== Staphylococcus aureus SAUSA300_2257 DUF1641 domain-containing protein ==

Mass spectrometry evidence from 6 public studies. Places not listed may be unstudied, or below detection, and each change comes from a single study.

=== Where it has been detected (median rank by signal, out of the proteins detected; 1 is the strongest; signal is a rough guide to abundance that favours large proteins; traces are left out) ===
cultured cells	#500 of 1400 (6 studies, 200 to 770)

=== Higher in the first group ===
6 h vs 3 h of growth, in cells of Staphylococcus aureus USA300 LAC grown in TSB: 1.5-fold (n=4)
16 h vs 3 h of growth, in cells of Staphylococcus aureus USA300 LAC grown in TSB: 2.7-fold (n=4)
cefazolin (16 µg/mL) vs untreated, in Staphylococcus aureus USA300 JE2 cultures in BHI broth: 1.9-fold (n=3)
growth in milk vs growth on BHI, in Staphylococcus aureus JE2 (MRSA) cultures grown on agar: 1.6-fold (n=5)
growth in milk vs growth on bovine serum, in Staphylococcus aureus JE2 (MRSA) cultures grown on agar: 23-fold (n=5)

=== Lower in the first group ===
500 µM 2,2-dipyridyl (6 h) vs untreated, in Staphylococcus aureus USA300 LAC wild-type cells grown in TSB: 12-fold (n=3)
6 µM L15 (5 h) vs DMSO, in Staphylococcus aureus USA300 Lac (JE2) cells: 7.8-fold (n=4)
growth on bovine serum vs growth on BHI, in Staphylococcus aureus JE2 (MRSA) cultures grown on agar: 12-fold (n=5)